== similar to Protein C6orf203 (LOC683897) in Rattus norvegicus ==

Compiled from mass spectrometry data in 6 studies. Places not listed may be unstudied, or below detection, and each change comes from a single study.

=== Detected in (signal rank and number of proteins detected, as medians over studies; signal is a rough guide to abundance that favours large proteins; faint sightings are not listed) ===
cardiomyocytes: no. 1700 of 5500 (1 study)
heart: no. 2300 of 6700 (1 study)
right ventricle: no. 2300 of 5300 (1 study)
left ventricle: no. 2400 of 5400 (1 study)
left atrium: no. 2900 of 5600 (1 study)
right atrium: no. 3000 of 5700 (1 study)
neurointermediate lobe of pituitary: no. 3800 of 7800 (1 study)
primitive heart tube: no. 4100 of 7100 (1 study)

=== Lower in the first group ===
neonatal rat ventricular myocytes in culture; Tbx18 transduction vs GFP transduction: 1.6x (n=5)

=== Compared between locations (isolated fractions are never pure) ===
heart tissue of rats; left atrium vs left ventricle: 1.6x lower (n=3)
heart tissue of rats; right atrium vs right ventricle: 1.9x lower (n=3)